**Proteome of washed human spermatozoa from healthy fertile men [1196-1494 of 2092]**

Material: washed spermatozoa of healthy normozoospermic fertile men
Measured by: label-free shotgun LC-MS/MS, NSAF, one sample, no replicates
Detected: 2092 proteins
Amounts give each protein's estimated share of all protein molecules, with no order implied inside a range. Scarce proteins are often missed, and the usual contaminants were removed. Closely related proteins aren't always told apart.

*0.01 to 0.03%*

| gene name | name |
| --- | --- |
| A0A087WTD8 | Glycine hydroxymethyltransferase (A0A087WTD8_HUMAN) |
| A0A087WTI3 | NADH dehydrogenase [ubiquinone] iron-sulfur protein 7, mitochondrial (A0A087WTI3_HUMAN) |
| A0A087WVA1 | Selenoprotein T (A0A087WVA1_HUMAN) |
| A0A0C4DFY8 | Protein canopy homolog 3 (A0A0C4DFY8_HUMAN) |
| A0A1W2PS16 | Mevalonate kinase (A0A1W2PS16_HUMAN) |
| ACADSB | Short/branched chain specific acyl-CoA dehydrogenase, mitochondrial |
| ACE | Angiotensin-converting enzyme |
| ACO1 | Cytoplasmic aconitate hydratase |
| ACOT7 | Cytosolic acyl coenzyme A thioester hydrolase |
| ACP5 | Tartrate-resistant acid phosphatase type 5 |
| ACSBG2 | Long-chain-fatty-acid--CoA ligase ACSBG2 |
| ACSL6 | Arachidonate--CoA ligase (A0A494BZW8_HUMAN) |
| ACYP1 | Acylphosphatase (G3V2U7_HUMAN) |
| AGTRAP | Type-1 angiotensin II receptor-associated protein |
| AIMP1 | Aminoacyl tRNA synthase complex-interacting multifunctional protein 1 |
| ALKBH7 | Alpha-ketoglutarate-dependent dioxygenase alkB homolog 7, mitochondrial |
| AP2B1 | AP complex subunit beta (A0A087X253_HUMAN) |
| APOA1 | Apolipoprotein A-I |
| ARFIP1 | Arfaptin-1 |
| ARL6IP5 | PRA1 family protein 3 |
| ATG3 | Ubiquitin-like-conjugating enzyme ATG3 |
| ATP6V1E2 | V-type proton ATPase subunit E 2 |
| BDH1 | D-beta-hydroxybutyrate dehydrogenase, mitochondrial (E9PCG9_HUMAN) |
| BPHL | Serine hydrolase BPHL |
| BSG | Basigin (A0A7P0T8A7_HUMAN) |
| BTD | Biotinidase |
| C10orf62 | Uncharacterized protein C10orf62 |
| C6orf163 | Chromosome 6 open reading frame 163 |
| CAMK1 | Calcium/calmodulin-dependent protein kinase type 1 |
| CAMK2A | Calcium/calmodulin-dependent protein kinase (A0A5F9ZH50_HUMAN) |
| CAMK2G | Calcium/calmodulin-dependent protein kinase (H0Y6G2_HUMAN) |
| CBY2 | Protein chibby homolog 2 |
| CD38 | ADP-ribosyl cyclase/cyclic ADP-ribose hydrolase 1 |
| CFAP126 | Protein Flattop |
| CIAO2A | Cytosolic iron-sulfur assembly component 2A (H0YKV4_HUMAN) |
| CLMN | Calmin |
| CLN5 | Ceroid-lipofuscinosis neuronal protein 5 (Fragment) (A0A1B0GWI2_HUMAN) |
| CMAS | N-acylneuraminate cytidylyltransferase |
| COMMD4 | COMM domain-containing protein 4 (A0A0B4J287_HUMAN) |
| COMMD9 | COMM domain-containing protein 9 (E9PJ95_HUMAN) |
| COPE | Coatomer subunit epsilon |
| COPS2 | COP9 signalosome complex subunit 2 (B4DIH5_HUMAN) |
| COPS5 | COP9 signalosome complex subunit 5 |
| COPS7A | COP9 signalosome complex subunit 7a (Fragment) (F5GYF7_HUMAN) |
| COPS7B | COP9 signalosome complex subunit 7b (J3KQ34_HUMAN) |
| CPM | Carboxypeptidase M |
| CPNE3 | Copine-3 |
| CPT1B | Carnitine O-palmitoyltransferase 1, muscle isoform |
| CRISPLD1 | Cysteine-rich secretory protein LCCL domain-containing 1 |
| CRISPLD2 | Cysteine-rich secretory protein LCCL domain-containing 2 (H3BTI0_HUMAN) |
| CRTAC1 | Cartilage acidic protein 1 (Fragment) (Q5T4F6_HUMAN) |
| CST6 | Cystatin-M |
| CUL3 | Cullin-3 |
| CYRIB | CYFIP-related Rac1 interactor B |
| DCAF7 | DDB1- and CUL4-associated factor 7 (Fragment) (A0A087WWI6_HUMAN) |
| DENR | Density-regulated protein |
| DERL2 | Derlin (Fragment) (I3L0R8_HUMAN) |
| DNAJA1 | DnaJ homolog subfamily A member 1 |
| DNAJC11 | DnaJ homolog subfamily C member 11 (Fragment) (B1AK20_HUMAN) |
| DNM2 | Dynamin-2 |
| DPP4 | Dipeptidyl peptidase 4 (A0A7I2V2R5_HUMAN) |
| EIF1AY | Eukaryotic translation initiation factor 1A, Y-chromosomal |
| EIF2B2 | Translation initiation factor eIF2B subunit beta |
| EIF3L | Eukaryotic translation initiation factor 3 subunit L (B0QY89_HUMAN) |
| F5GWE5 | Phosphatidylinositol transfer protein alpha isoform (F5GWE5_HUMAN) |
| F6X3S4 | Angiotensin-converting enzyme (F6X3S4_HUMAN) |
| F8W8U9 | Protein dopey-2 (Fragment) (F8W8U9_HUMAN) |
| FABP5P3 | Putative fatty acid-binding protein 5-like protein 3 |
| FARSB | Phenylalanine--tRNA ligase beta subunit |
| FAU | 40S ribosomal protein S30 (E9PR30_HUMAN) |
| FBXL8 | F-box/LRR-repeat protein 8 (Fragment) (E5RH15_HUMAN) |
| FMOD | Fibromodulin |
| FNTA | Farnesyltransferase, CAAX box, alpha, isoform CRA_c (B3KVN2_HUMAN) |
| FOLH1B | Putative N-acetylated-alpha-linked acidic dipeptidase |
| G6PC3 | Glucose-6-phosphatase 3 (Fragment) (K7ESE6_HUMAN) |
| GALK1 | Galactokinase |
| GAMT | Guanidinoacetate N-methyltransferase |
| GART | Trifunctional purine biosynthetic protein adenosine-3 |
| GCA | Grancalcin (H7BXD5_HUMAN) |
| GCSH | Glycine cleavage system H protein, mitochondrial (Fragment) (A0A1W2PQV2_HUMAN) |
| GDE1 | Glycerophosphodiester phosphodiesterase 1 |
| GLTP | Glycolipid transfer protein |
| GNAQ | Guanine nucleotide-binding protein G(q) subunit alpha |
| GSN | Actin-depolymerizing factor (A0A0A0MT01_HUMAN) |
| GSPT1 | Eukaryotic peptide chain release factor GTP-binding subunit ERF3A |
| GYS1 | Glycogen [starch] synthase, muscle |
| H1-4 | Histone H1.4 |
| H3-5 | Histone H3.3C |
| HACD3 | Very-long-chain (3R)-3-hydroxyacyl-CoA dehydratase 3 |
| HBE1 | Hemoglobin subunit epsilon |
| HDHD5 | Haloacid dehalogenase-like hydrolase domain-containing 5 |
| HIGD2A | HIG1 domain family member 2A, mitochondrial |
| HMGCL | Hydroxymethylglutaryl-CoA lyase, mitochondrial |
| HNMT | Histamine N-methyltransferase |
| HNRNPA2B1 | Heterogeneous nuclear ribonucleoprotein A2/B1, isoform CRA_d (A0A024RA28_HUMAN) |
| HNRNPF | Heterogeneous nuclear ribonucleoprotein F |
| HSPH1 | Heat shock protein 105 kDa |
| HVCN1 | Hydrogen voltage-gated channel 1 (Fragment) (F8VPF7_HUMAN) |
| IAH1 | Isoamyl acetate-hydrolyzing esterase 1 homolog (Fragment) (H7C5G1_HUMAN) |
| IDH2 | isocitrate dehydrogenase (NADP(+)) |
| IFT22 | Intraflagellar transport protein 22 homolog |
| IGFBP2 | Insulin-like growth factor-binding protein 2 |
| IL4I1 | L-amino-acid oxidase |
| IQCF3 | IQ domain-containing protein F3 |
| ISCU | Iron-sulfur cluster assembly enzyme ISCU |
| ITPK1 | Inositol-tetrakisphosphate 1-kinase (Fragment) (G3V588_HUMAN) |
| J3KS45 | Calcium load-activated calcium channel (Fragment) (J3KS45_HUMAN) |
| LAMP1 | Lysosome-associated membrane glycoprotein 1 |
| LAMTOR2 | Ragulator complex protein LAMTOR2 |
| LEMD1 | LEM domain-containing protein 1 |
| LIPT2 | Octanoyl-[acyl-carrier-protein]:protein N-octanoyltransferase LIPT2, mitochondrial |
| LRRC18 | Leucine-rich repeat-containing protein 18 |
| LRRC51 | Leucine-rich transmembrane and O-methyltransferase domain-containing (F5H6F7_HUMAN) |
| LRRC59 | Leucine-rich repeat-containing protein 59 |
| LYRM7 | Complex III assembly factor LYRM7 (D6RBV5_HUMAN) |
| LYZL1 | Lysozyme-like protein 1 |
| MAP2K4 | Dual specificity mitogen-activated protein kinase kinase 4 |
| MAPRE1 | Microtubule-associated protein RP/EB family member 1 |
| MARS1 | Methionine--tRNA ligase, cytoplasmic |
| MAT1A | S-adenosylmethionine synthase isoform type-1 |
| MCTS2 | Malignant T-cell-amplified sequence 2 |
| MDK | Midkine (E9PLM6_HUMAN) |
| MLPH | Melanophilin |
| MOCS2 | Molybdopterin synthase catalytic subunit |
| MOSPD3 | Motile sperm domain-containing protein 3 (Fragment) (C9J3M4_HUMAN) |
| MPV17 | Protein Mpv17 (A8MPV4_HUMAN) |
| MT-CYB | Cytochrome b |
| MTX1 | Metaxin-1 |
| MVK | Mevalonate kinase (Fragment) (A0A1B0GWC2_HUMAN) |
| MYH9 | Myosin-9 |
| NACA4P | Putative nascent polypeptide-associated complex subunit alpha-like protein |
| NAP1L4 | Nucleosome assembly protein 1-like 4 (Fragment) (H0YCI4_HUMAN) |
| NAPG | Gamma-soluble NSF attachment protein |
| NDUFAF2 | NADH dehydrogenase [ubiquinone] 1 alpha subcomplex assembly factor 2 (A0A7I2YQX2_HUMAN) |
| NDUFB7 | NADH dehydrogenase [ubiquinone] 1 beta subcomplex subunit 7 |
| NRBP1 | Nuclear receptor-binding protein (F8W6G1_HUMAN) |
| NSFL1C | NSFL1 cofactor p47 |
| NT5DC1 | 5'-nucleotidase domain-containing protein 1 |
| NTPCR | Cancer-related nucleoside-triphosphatase (Q5TDF0_HUMAN) |
| OLA1 | Obg-like ATPase 1 (J3KQ32_HUMAN) |
| OTUD6A | OTU domain-containing protein 6A |
| PCYOX1 | Prenylcysteine oxidase 1 |
| PDIA4 | Protein disulfide-isomerase (A0A499FI48_HUMAN) |
| PIERCE2 | Piercer of microtubule wall 2 protein |
| PLA2G7 | Platelet-activating factor acetylhydrolase |
| PLPBP | Pyridoxal phosphate homeostasis protein (Fragment) (E5RFX7_HUMAN) |
| POC1B | POC1 centriolar protein homolog B (Q8IU52_HUMAN) |
| POR | NADPH--cytochrome P450 reductase (E7EMD0_HUMAN) |
| PPCS | Phosphopantothenate--cysteine ligase |
| PPEF1 | Serine/threonine-protein phosphatase with EF-hands 1 |
| PPIL3 | Peptidyl-prolyl cis-trans isomerase (B8ZZ77_HUMAN) |
| PPME1 | Protein phosphatase methylesterase 1 |
| PPP2R2A | Serine/threonine-protein phosphatase 2A 55 kDa regulatory subunit B (A0A590UJJ1_HUMAN) |
| PPP4R1 | Serine/threonine-protein phosphatase 4 regulatory subunit 1 |
| PRMT5 | Protein arginine N-methyltransferase 5 (Fragment) (H0YJX6_HUMAN) |
| PRNP | Major prion protein (Fragment) (A2A2V1_HUMAN) |
| PRSS58 | Serine protease 58 |
| PSMB8 | Proteasome subunit beta type-8 |
| PTRHD1 | Putative peptidyl-tRNA hydrolase PTRHD1 |
| RAB28 | Ras-related protein Rab-28 |
| RAB43 | Ras-related protein Rab-43 |
| RAB9A | Ras-related protein Rab-9A |
| RABL2A | Rab-like protein 2A (Fragment) (B7ZBD4_HUMAN) |
| RABL2B | Rab-like protein 2B (F2Z3J7_HUMAN) |
| RAE1 | Rae1 protein homolog (E9PPG9_HUMAN) |
| SAMM50 | Sorting and assembly machinery component 50 homolog |
| SIAE | Sialate O-acetylesterase |
| SLC25A2 | Mitochondrial ornithine transporter 2 |
| SLC25A26 | Mitochondrial S-adenosylmethionine carrier protein |
| SLC25A35 | Solute carrier family 25 member 35 |
| SLFNL1 | Schlafen-like protein 1 |
| SMIM22 | Small integral membrane protein 22 (A0A4V7I672_HUMAN) |
| SMPD1 | Sphingomyelin phosphodiesterase |
| SNAP23 | Synaptosomal-associated protein 23 (H3BPJ0_HUMAN) |
| SNX12 | Sorting nexin-12 (A0A087X0R6_HUMAN) |
| SPATA31J1 | Putative protein SPATA31J1 |
| SPINT1 | Kunitz-type protease inhibitor 1 (Fragment) (H3BR01_HUMAN) |
| SPINT4 | Kunitz-type protease inhibitor 4 |
| SPMAP2 | Sperm microtubule associated protein 2 |
| SPRYD4 | SPRY domain-containing protein 4 |
| SRPRB | Signal recognition particle receptor subunit beta |
| STOML2 | Stomatin-like protein 2, mitochondrial |
| STRAP | Serine-threonine kinase receptor-associated protein |
| STYXL1 | Serine/threonine/tyrosine-interacting-like protein 1 |
| TEX54 | Testis-expressed protein 54 |
| TIMM22 | Mitochondrial import inner membrane translocase subunit Tim22 |
| TMCO5A | Transmembrane and coiled-coil domain-containing protein 5A (H0YL40_HUMAN) |
| TMED1 | Transmembrane emp24 domain-containing protein 1 |
| TMEM11 | Transmembrane protein 11, mitochondrial |
| TMEM70 | Transmembrane protein 70, mitochondrial (D4PHA6_HUMAN) |
| TRAPPC5 | Trafficking protein particle complex subunit 5 (M0QZQ8_HUMAN) |
| TSFM | Elongation factor Ts, mitochondrial (F8VS27_HUMAN) |
| TWSG1 | Twisted gastrulation protein homolog 1 |
| TXNDC12 | Thioredoxin domain-containing protein 12 |
| UBE2K | Ubiquitin-conjugating enzyme E2 K |
| UFD1 | Ubiquitin recognition factor in ER-associated degradation protein 1 |
| UNC119 | Protein unc-119 homolog A (Fragment) (C9JSK0_HUMAN) |
| UNC119B | Protein unc-119 homolog B |
| USP5 | Ubiquitin carboxyl-terminal hydrolase 5 |
| VIM | Vimentin (B0YJC4_HUMAN) |
| VRK3 | Inactive serine/threonine-protein kinase VRK3 (Fragment) (M0QX88_HUMAN) |
| VTN | Vitronectin |
| WFDC11 | Protein WFDC11 |
| XPNPEP1 | Xaa-Pro aminopeptidase 1 (Q5T6H7_HUMAN) |
| XPO7 | Exportin-7 (E7ESC6_HUMAN) |

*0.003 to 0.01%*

| gene name | name |
| --- | --- |
| A0A087WXX2 | Fructose-bisphosphate aldolase (A0A087WXX2_HUMAN) |
| A0A0B4J1R6 | Transketolase (A0A0B4J1R6_HUMAN) |
| AHSA1 | Activator of 90 kDa heat shock protein ATPase homolog 1 (Fragment) (G3V438_HUMAN) |
| ANG | Angiogenin |
| ANGPT4 | Angiopoietin-4 |
| AP2A2 | AP-2 complex subunit alpha-2 (Fragment) (A0A0G2JS82_HUMAN) |
| APOBEC3C | DNA dC->dU-editing enzyme APOBEC-3C |
| ARMC6 | Armadillo repeat-containing protein 6 (B4E1N1_HUMAN) |
| ARPC5 | Actin-related protein 2/3 complex subunit 5 |
| ATL2 | Atlastin-2 (Fragment) (C9JC25_HUMAN) |
| ATP6AP1 | V-type proton ATPase subunit S1 (Fragment) (A0A0C4DGX8_HUMAN) |
| ATP6V1B1 | Vacuolar proton pump subunit B (C9JL73_HUMAN) |
| BOLA2-SMG1P6 | BOLA2-SMG1P6 readthrough (Fragment) (H3BVE0_HUMAN) |
| C6orf120 | UPF0669 protein C6orf120 |
| CCDC42 | Coiled-coil domain-containing protein 42 |
| CDK5 | Cyclin-dependent kinase 5 |
| CHMP3 | Charged multivesicular body protein 3 |
| CHORDC1 | Cysteine and histidine-rich domain-containing protein 1 (E9PPQ5_HUMAN) |
| CIMAP1D | Protein CIMAP1D |
| CIMAP3 | Ciliary microtubule-associated protein 3 |
| CKLF-CMTM1 | CKLF-CMTM1 readthrough (A0A087WVB3_HUMAN) |
| CLEC3B | Tetranectin |
| CNPY3 | Protein canopy homolog 3 |
| COL6A2 | Collagen alpha-2(VI) chain |
| COPA | Coatomer subunit alpha (A0A3B3IS84_HUMAN) |
| CT47A1 | Cancer/testis antigen 47A |
| CTBS | Di-N-acetylchitobiase |
| CTDNEP1 | CTD nuclear envelope phosphatase 1 (I3L2R5_HUMAN) |
| DCTN4 | Dynactin subunit 4 |
| DDX3Y | ATP-dependent RNA helicase DDX3Y |
| DNAJB11 | DnaJ homolog subfamily B member 11 |
| DNASE2 | Deoxyribonuclease-2-alpha |
| DYNC1LI2 | Dynein light intermediate chain (Fragment) (J3KRI4_HUMAN) |
| EHD4 | EH domain-containing protein 4 |
| ELANE | Neutrophil elastase |
| ERLIN1 | Erlin-1 |
| FAHD1 | Oxaloacetate tautomerase FAHD1, mitochondrial |
| FAM3C | Protein FAM3C |
| FAM3D | Protein FAM3D |
| FAM81B | Protein FAM81B (Fragment) (H0Y8I8_HUMAN) |
| FGL1 | Fibrinogen-like protein 1 |
| GARIN5B | Golgi-associated RAB2 interactor protein 5B |
| GGCT | Gamma-glutamylcyclotransferase (B8ZZK2_HUMAN) |
| GID8 | Glucose-induced degradation protein 8 homolog |
| GLIPR1L2 | GLIPR1-like protein 2 |
| GOLPH3 | Golgi phosphoprotein 3 |
| HDAC11 | Histone deacetylase 11 (B5MCQ6_HUMAN) |
| HNRNPK | Heterogeneous nuclear ribonucleoprotein K (Fragment) (Q5T6W2_HUMAN) |
| HSP90AB4P | Putative heat shock protein HSP 90-beta 4 |
| IGBP1 | Immunoglobulin-binding protein 1 |
| IPO5 | Importin-5 (Fragment) (H0Y8C6_HUMAN) |
| LCN15 | Lipocalin-15 |
| LIPG | Phospholipase A1 (B4DTR8_HUMAN) |
| LPP | Lipoma-preferred partner (A0A087WZF1_HUMAN) |
| LRG1 | Leucine-rich alpha-2-glycoprotein |
| LSM1 | U6 snRNA-associated Sm-like protein LSm1 |
| LTA4H | Leukotriene A-4 hydrolase |
| LYPD4 | Ly6/PLAUR domain-containing protein 4 |
| MECR | Enoyl-[acyl-carrier-protein] reductase, mitochondrial (Fragment) (H3BM30_HUMAN) |
| MESD | LRP chaperone MESD |
| METAP1 | Methionine aminopeptidase 1 |
| MINPP1 | Multiple inositol polyphosphate phosphatase 1 |
| MMAB | Corrinoid adenosyltransferase (F5H4Z7_HUMAN) |
| MORN3 | MORN repeat-containing protein 3 |
| MT-CO1 | Cytochrome c oxidase subunit 1 |
| NDUFAF4 | NADH dehydrogenase [ubiquinone] 1 alpha subcomplex assembly factor 4 |
| NDUFB8 | NADH dehydrogenase [ubiquinone] 1 beta subcomplex subunit 8, mitochondrial |
| OAF | Out at first protein homolog |
| OVCA2 | Esterase OVCA2 |
| PICK1 | PRKCA-binding protein |
| PLOD1 | Procollagen-lysine,2-oxoglutarate 5-dioxygenase 1 |
| PSMD1 | 26S proteasome non-ATPase regulatory subunit 1 (A0A087WW66_HUMAN) |
| RAB32 | Ras-related protein Rab-32 |
| RBP4 | Retinol-binding protein 4 |
| SAXO4 | Stabilizer of axonemal microtubules 4 |
| SCAMP1 | Secretory carrier-associated membrane protein 1 (Fragment) (A0A087WTX8_HUMAN) |
| SERPINB1 | Leukocyte elastase inhibitor |
| SFT2D1 | Vesicle transport protein SFT2A |
| SMCP | Sperm mitochondrial-associated cysteine-rich protein |
| SNAP29 | Synaptosomal-associated protein 29 |
| SND1 | Staphylococcal nuclease domain-containing protein 1 |
| SPADH | CUB domain-containing protein |
| SPEM3 | Uncharacterized protein SPEM3 |
| SPMIP3 | Protein SPMIP3 |
| SRC | Proto-oncogene tyrosine-protein kinase Src |
| STPG4 | Protein STPG4 |
| TECR | Very-long-chain enoyl-CoA reductase (M0R2N5_HUMAN) |
| TEX26 | Testis-expressed protein 26 |
| TKTL2 | Transketolase-like protein 2 |
| TMEM14C | Transmembrane protein 14C |
| TPD52L3 | Tumor protein D55 |
| TPMT | Thiopurine S-methyltransferase |
| TRAPPC4 | Trafficking protein particle complex subunit (E9PKS9_HUMAN) |
| UAP1 | UDP-N-acetylhexosamine pyrophosphorylase |